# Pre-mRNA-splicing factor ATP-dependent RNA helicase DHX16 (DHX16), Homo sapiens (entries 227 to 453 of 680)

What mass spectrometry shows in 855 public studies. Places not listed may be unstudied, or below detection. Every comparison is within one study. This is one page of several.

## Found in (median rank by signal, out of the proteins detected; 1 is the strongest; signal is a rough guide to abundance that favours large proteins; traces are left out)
• skin fibroblasts | no. 1900 of 4900 (4 studies, 130 to 2800)
• kidney tubular epithelial cells | no. 2600 of 9200 (1 study)
• H460 cells | no. 2200 of 6500 (1 study)
• KM12L4a cells | no. 2100 of 5600 (1 study)
• RPMI-8226 cells | no. 2200 of 6200 (2 studies, 1700 to 2600)
• pluripotent stem cells | no. 2100 of 5600 (1 study)
• intestine | no. 1400 of 2600 (1 study)
• WM239A cells | no. 2300 of 7200 (1 study)
• liver metastasis | no. 2300 of 7000 (1 study)
• PSN1 cells | no. 2600 of 8900 (1 study)
• MO3.13 cells | no. 1400 of 2400 (2 studies, 880 to 1900)
• testis | no. 2100 of 5700 (1 study)
• liver sinusoidal endothelial cells | no. 2300 of 6800 (1 study)
• trophectoderm-like cells | no. 2600 of 8600 (1 study)
• A549-hACE2 cells | no. 2300 of 6700 (1 study)
• IGROV1 cells | no. 2000 of 5200 (1 study)
• MEG-01 cells | no. 2400 of 7300 (2 studies, 2300 to 2500)
• tumor pericytes | no. 2100 of 5600 (1 study)
• SK-MEL-239 cells | no. 1900 of 4700 (1 study)
• MKL-1 cells (Homo sapiens with Merkel cell polyomavirus) | no. 1800 of 3900 (1 study)
• iPSC-derived cardioids | no. 1900 of 4600 (1 study)
• bronchial epithelial cells | no. 2100 of 5500 (1 study)
• HepG2 cells | no. 2300 of 6700 (17 studies, middle half 2100 to 2600)
• H1688 cells | no. 1300 of 2200 (1 study)
• dentate gyrus | no. 2000 of 4900 (1 study)
• lentoid bodies | no. 2700 of 8700 (1 study)
• peripheral blood leukemia cells | no. 2100 of 5600 (3 studies, 1800 to 2400)
• SW480 cells | no. 2400 of 6900 (7 studies, 1200 to 3300)
• ARPE-19 cells | no. 2600 of 8300 (1 study)
• PC-3 cells | no. 2300 of 6400 (9 studies, middle half 1600 to 3100)
• mesenchymal stem cells | no. 2400 of 6900 (2 studies, 1400 to 3300)
• bone marrow plasma cells | no. 2200 of 5900 (1 study)
• giant cell tumor of bone cells | no. 2400 of 7000 (1 study)
• lung adenocarcinoma cells | no. 2400 of 7100 (2 studies, 780 to 4100)
• dermal microvascular endothelial cells | no. 2400 of 6700 (2 studies, 2300 to 2400)
• NT2-D1 cells | no. 2000 of 4800 (1 study)
• thoracic aorta | no. 2400 of 6800 (1 study)
• PNT1A cells | no. 2100 of 5300 (1 study)
• placenta barrier model | no. 2400 of 7000 (1 study)
• SK-N-SH cells (Homo sapiens with Severe acute respiratory syndrome coronavirus 2) | no. 2000 of 4600 (1 study)
• RT-112 cells | no. 1500 of 2600 (1 study)
• lymphoma cell lines | no. 2800 of 9100 (1 study)
• keratinocytes | no. 1900 of 4200 (2 studies, 1300 to 2500)
• HFFF-TERT fibroblasts (Homo sapiens with Human betaherpesvirus 5) | no. 2500 of 7000 (2 studies, 2400 to 2600)
• neural stem cells | no. 2700 of 8400 (2 studies, 2600 to 2800)
• OVSAHO cells | no. 2100 of 5000 (1 study)
• LP-1 cells | no. 2700 of 8100 (1 study)
• OECM-1 cells | no. 2400 of 6700 (1 study)
• MRC-5 cells | no. 2000 of 4700 (2 studies, 1700 to 2400)
• SK-BR-3 cells | no. 2200 of 5600 (3 studies, 670 to 2600)
• MCF7 and T47D cells | no. 2600 of 7400 (1 study)
• H1792 cells | no. 1600 of 2900 (1 study)
• HCCLM3 cells | no. 2300 of 5800 (1 study)
• colon cancer cells | no. 2300 of 6100 (1 study)
• osteosarcoma cells | no. 2500 of 7100 (1 study)
• HLE-B3 cells | no. 2000 of 4600 (1 study)
• Ramos cells | no. 2400 of 6600 (3 studies, 1900 to 3400)
• mesangial cells | no. 2500 of 6800 (1 study)
• iPSC-derived endothelial cells | no. 2500 of 6700 (1 study)
• pericytes | no. 2400 of 6500 (1 study)
• A-498 cells | no. 2600 of 7400 (1 study)
• NCI-H23 cells | no. 2400 of 6100 (2 studies, 1600 to 3100)
• DKFZ-BT66 cells | no. 2300 of 5700 (1 study)
• UPMM3 cells | no. 1700 of 3200 (1 study)
• A549 cells | no. 2500 of 6700 (22 studies, middle half 2300 to 3500)
• K029A cells | no. 2500 of 6600 (1 study)
• HFFF2 cells | no. 2500 of 6700 (1 study)
• HPB-ALL cells | no. 1700 of 3200 (1 study)
• KM12 cells | no. 2300 of 5500 (2 studies, 1800 to 2800)
• regulatory T cells | no. 1700 of 3100 (1 study)
• pancreatic cancer cells | no. 2600 of 7000 (2 studies, 2500 to 2700)
• colorectal tumor | no. 2800 of 8000 (2 studies, 2600 to 3000)
• olfactory neuroepithelial cells | no. 1700 of 2900 (1 study)
• Merkel cell carcinoma xenograft tumor (Homo sapiens with Mus musculus) | no. 3200 of 11000 (1 study)
• RD cells | no. 2700 of 7700 (2 studies, 2500 to 2900)
• melanoma | no. 2700 of 7400 (2 studies, 1900 to 3400)
• Caki-1 cells | no. 1800 of 3400 (1 study)
• HPNE cells | no. 2200 of 4900 (1 study)
• MelJuSo cells | no. 2500 of 6700 (1 study)
• SK-N-BE(2) cells | no. 2500 of 6600 (2 studies, 2000 to 3000)
• NIH:OVCAR-3 cells | no. 2200 of 4900 (1 study)
• HK-2 cells (Homo sapiens with Severe acute respiratory syndrome coronavirus 2) | no. 2100 of 4300 (1 study)
• SK-OV-3 cells | no. 2200 of 4800 (3 studies, 1600 to 2200)
• bone marrow stromal stem cells | no. 1900 of 3700 (1 study)
• hTERT RPE-1 cells | no. 2800 of 7800 (2 studies, 2200 to 3300)
• CD34+ hematopoietic stem/progenitor cells | no. 2600 of 7000 (1 study)
• granulosa cells | no. 2400 of 5700 (1 study)
• KARPAS-45 cells | no. 1800 of 3400 (1 study)
• OMM2.3 cells | no. 1800 of 3300 (1 study)
• LS174T cells | no. 2500 of 6000 (1 study)
• induced neurons | no. 2800 of 7600 (3 studies, 2200 to 3200)
• AsPC-1 cells | no. 2300 of 5300 (2 studies)
• Kasumi-1 cells | no. 2100 of 4500 (3 studies, 1900 to 2700)
• AML cells | no. 2400 of 5800 (4 studies, 1100 to 3200)
• Ewing sarcoma xenograft tumors (Homo sapiens with Mus musculus) | no. 2400 of 5600 (1 study)
• A549 cells (Homo sapiens with Influenza B virus) | no. 2400 of 5300 (1 study)
• Caki-2 cells | no. 1800 of 3300 (1 study)
• SF188 cells | no. 1700 of 2800 (1 study)
• NCI-H2030 cells | no. 2400 of 5600 (2 studies, 1700 to 3100)
• colorectal cancer organoids | no. 2600 of 6300 (2 studies, 1500 to 3600)
• activated CD4+ T cells | no. 1900 of 3400 (1 study)
• conventional CD4+ T cells | no. 1800 of 3000 (1 study)
• BLM cells | no. 2800 of 7700 (1 study)
• iPSC-derived cardiac cells | no. 2700 of 6800 (1 study)
• Caco-2 cells (Homo sapiens with Severe acute respiratory syndrome coronavirus 2) | no. 2300 of 5100 (4 studies, 1500 to 3000)
• HEK293A cells | no. 2200 of 4400 (1 study)
• PeTa cells | no. 2000 of 3700 (1 study)
• LPS141 cells | no. 2700 of 6600 (1 study)
• HT-29 cells | no. 2800 of 7500 (5 studies, 590 to 3500)
• iPSC-derived myoblasts | no. 2500 of 5700 (1 study)
• A549 cells (Homo sapiens with Severe acute respiratory syndrome coronavirus 2) | no. 2500 of 6000 (2 studies, 2200 to 2900)
• pericytes (Homo sapiens with Human immunodeficiency virus 1 with Severe acute respiratory syndrome coronavirus 2) | no. 2600 of 6500 (1 study)
• Caco-2 cells | no. 2400 of 5200 (5 studies, 1900 to 3000)
• neuroblastoma cells | no. 2000 of 3800 (1 study)
• anterior lens capsule | no. 2400 of 5500 (1 study)
• A549 cells (Homo sapiens with Influenza A virus) | no. 2800 of 7100 (4 studies, 1600 to 3900)
• naive pluripotent stem cells | no. 2200 of 4300 (1 study)
• iPSC-derived neurons | no. 2900 of 7500 (4 studies, 1500 to 4300)
• MV4-11 cells | no. 2600 of 6300 (6 studies, 1900 to 3600)
• H4 neuroglioma cells | no. 1900 of 3500 (1 study)
• brain organoids (Homo sapiens with Oropouche virus) | no. 2400 of 5200 (1 study)
• CD8+ CAR-T cells | no. 2700 of 6400 (1 study)
• iPSC-derived astrocytes (Homo sapiens with JC polyomavirus) | no. 2900 of 7600 (1 study)
• blood neutrophils | no. 2100 of 4100 (2 studies, 1600 to 2700)
• HFFF-TERT fibroblasts (Homo sapiens with human cytomegalovirus) | no. 2500 of 5800 (1 study)
• white matter | no. 2000 of 3600 (1 study)
• OVCAR-3 cells | no. 3100 of 8700 (2 studies, 2700 to 3500)
• brain microvascular endothelial cells | no. 2400 of 5100 (4 studies, 2000 to 2800)
• NB1 cells | no. 3000 of 8300 (2 studies, 2600 to 3500)
• LN-229 cells | no. 1800 of 2900 (1 study)
• HSMM-C3 cells | no. 2100 of 4100 (1 study)
• peripheral blood mononuclear cells | no. 2600 of 5900 (3 studies, 2000 to 2700)
• pericytes (Homo sapiens with Severe acute respiratory syndrome coronavirus 2) | no. 2700 of 6500 (1 study)
• prostate tumor orthograft (Homo sapiens with Mus musculus) | no. 1800 of 3000 (1 study)
• SUP-T1 cells | no. 1900 of 3100 (1 study)
• ACHN cells | no. 2000 of 3400 (1 study)
• HMy2.C1R cells | no. 3000 of 7700 (1 study)
• pancreatic tumor | no. 3100 of 8200 (2 studies, 2600 to 3500)
• bone marrow mesenchymal stem cells | no. 2800 of 7100 (1 study)
• MNT-1 cells | no. 2600 of 5800 (2 studies, 2300 to 2800)
• HFF-1 cells (Homo sapiens with Human betaherpesvirus 5) | no. 2400 of 5100 (1 study)
• AML blasts | no. 2600 of 5800 (2 studies, 2400 to 2800)
• VCaP cells | no. 2700 of 6300 (2 studies, 2200 to 3200)
• DKFZ-BT40 cells | no. 2600 of 5600 (1 study)
• ERα-CALUX cells | no. 2400 of 4700 (1 study)
• colon organoids | no. 2500 of 5400 (2 studies, 2300 to 2800)
• endothelial cells | no. 2300 of 4300 (1 study)
• urothelial cells (Homo sapiens with BK polyomavirus) | no. 3000 of 7500 (1 study)
• NLF cells | no. 2100 of 3600 (1 study)
• OCI-AML3 cells | no. 2300 of 4300 (3 studies, 1900 to 2400)
• renal proximal tubular epithelial cells | no. 3000 of 7500 (1 study)
• CCRF-CEM cells | no. 2100 of 3600 (1 study)
• HepAD38 cells | no. 2300 of 4400 (1 study)
• NBL-S cells | no. 2200 of 3900 (1 study)
• HPAF-II cells | no. 2500 of 4900 (1 study)
• urothelial cells | no. 3000 of 7500 (1 study)
• OV231 cells | no. 3000 of 7200 (1 study)
• pancreas | no. 2800 of 6200 (1 study)
• LNCaP cells | no. 2800 of 6300 (5 studies, 2000 to 3800)
• 451Lu cells | no. 2200 of 4000 (1 study)
• enteroids | no. 2800 of 6300 (1 study)
• MM.1S cells | no. 2700 of 5900 (7 studies, 1500 to 3400)
• colorectal adenoma | no. 2800 of 6300 (2 studies, 2500 to 3100)
• PEER cells | no. 2100 of 3400 (1 study)
• H4 cells | no. 2600 of 5100 (1 study)
• colon | no. 2400 of 4400 (3 studies, 1900 to 2700)
• SaOS-2 cells | no. 3000 of 7000 (1 study)
• iPSC-derived retinal pigment epithelium | no. 3100 of 7600 (1 study)
• valve interstitial cells | no. 3100 of 7600 (1 study)
• stem cell-derived cerebral organoids | no. 2700 of 5600 (1 study)
• renal proximal tubular epithelial cells (Homo sapiens with BK polyomavirus) | no. 3100 of 7500 (1 study)
• telencephalic organoids | no. 2800 of 5900 (1 study)
• LUHMES cells | no. 2500 of 4700 (2 studies, 2400 to 2600)
• pelvis bone marrow | no. 2700 of 5500 (1 study)
• KURAMOCHI cells | no. 2600 of 5100 (1 study)
• acute myeloid leukemia cells | no. 2400 of 4300 (1 study)
• breast tumor | no. 2700 of 5700 (2 studies, 2400 to 3100)
• MCF7-TR cells | no. 2000 of 3100 (1 study)
• brown adipocytes | no. 2000 of 3100 (1 study)
• P12-ICHIKAWA cells | no. 2100 of 3300 (1 study)
• urothelial tumor cells | no. 2200 of 3700 (1 study)
• AGS cells | no. 2700 of 5300 (3 studies, 2500 to 2700)
• iPSC-derived macrophages | no. 3500 of 9100 (1 study)
• vertebra bone marrow | no. 2700 of 5400 (1 study)
• H9 embryonic stem cells | no. 2500 of 4600 (1 study)
• HFF-1 cells | no. 2700 of 5400 (3 studies, 1900 to 4700)
• KM12C cells | no. 3000 of 6800 (1 study)
• pancreatic stellate cells | no. 2400 of 4200 (1 study)
• OPM-2 cells | no. 3300 of 8100 (1 study)
• LS1034 cells | no. 3300 of 7900 (1 study)
• MDA-MB-415 cells | no. 2400 of 4000 (1 study)
• DLD-1 cells | no. 2400 of 4200 (8 studies, middle half 2100 to 2700)
• WPMY-1 cells | no. 2100 of 3100 (1 study)
• liver spheroids | no. 2900 of 5900 (1 study)
• THP-1 cells (Homo sapiens with Semliki Forest virus) | no. 2600 of 4900 (1 study)
• Capan-2 cells | no. 2600 of 4900 (1 study)
• KM12SM cells | no. 3100 of 6700 (1 study)
• double-positive cells | no. 2900 of 5800 (1 study)
• neurons | no. 2900 of 5800 (1 study)
• SCC61 cells | no. 2200 of 3300 (1 study)
• neural progenitor cells | no. 3200 of 7300 (3 studies, 2700 to 3300)
• T cells | no. 2500 of 4200 (6 studies, 1600 to 2700)
• SCC-25 cells | no. 2200 of 3300 (1 study)
• oral squamous cell carcinoma | no. 2600 of 4600 (1 study)
• nasal mucosa | no. 2400 of 4000 (1 study)
• cholangiocytes | no. 3300 of 7500 (1 study)
• trophectoderm stem cells | no. 2100 of 3000 (1 study)
• EBC-1 cells | no. 3200 of 7100 (1 study)
• iPSC-derived dopaminergic neurons | no. 3600 of 8800 (1 study)
• MOLT-16 cells | no. 2200 of 3400 (1 study)
• iPSC-derived microglia | no. 3200 of 6700 (2 studies, 2400 to 3900)
• hepatic stellate cells | no. 3100 of 6400 (1 study)
• choroid plexus organoids | no. 3100 of 6300 (1 study)
• mobilized peripheral blood CD34+ cells | no. 3500 of 8300 (1 study)
• hESC-derived organoids | no. 3300 of 7200 (1 study)
• esophagus | no. 3000 of 5900 (2 studies, 2300 to 3700)
• ChiPS4 cells | no. 2400 of 3900 (1 study)
• organotypic epidermis | no. 3200 of 6700 (1 study)
• RPTEC/TERT1 cells | no. 2500 of 4000 (1 study)
• umbilical vein endothelial cells | no. 3000 of 5900 (3 studies, 1800 to 3300)
• ECRF24 cells | no. 2300 of 3300 (1 study)
• dermal lymphatic endothelial cells | no. 2700 of 4600 (1 study)
• astrocytes (Homo sapiens with Human immunodeficiency virus 1 with Severe acute respiratory syndrome coronavirus 2) | no. 3000 of 5600 (1 study)
• hematopoietic stem cells | no. 2300 of 3500 (1 study)
• SW48 cells | no. 2300 of 3400 (1 study)
• induced regulatory T cells | no. 2300 of 3500 (1 study)
• patient-derived tumoroids | no. 3200 of 6600 (1 study)